Caenorhabditis elegans Nematode Specific Peptide family (CELE_Y69E1A.2)

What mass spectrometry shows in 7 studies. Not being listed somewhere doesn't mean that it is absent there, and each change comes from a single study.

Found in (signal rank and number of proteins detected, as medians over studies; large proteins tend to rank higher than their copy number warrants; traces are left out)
  whole organism	rank 1300 of 4100 (2 studies, 1100 to 1400)
  whole body	rank 1700 of 4900 (2 studies, 1400 to 1900)
  young adult	rank 2700 of 5200 (2 studies, 2200 to 3100)

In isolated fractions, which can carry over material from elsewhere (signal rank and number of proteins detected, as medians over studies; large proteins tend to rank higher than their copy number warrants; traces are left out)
  whole-animal lysate, soluble fraction	rank 880 of 4000 (1 study)

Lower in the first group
  whole adult C. elegans worms; day 5 vs day 1 of adulthood, wild type: 2.8× (n=4)
  whole adult C. elegans worms; day 15 vs day 1 of adulthood, wild type: 1.9× (n=4)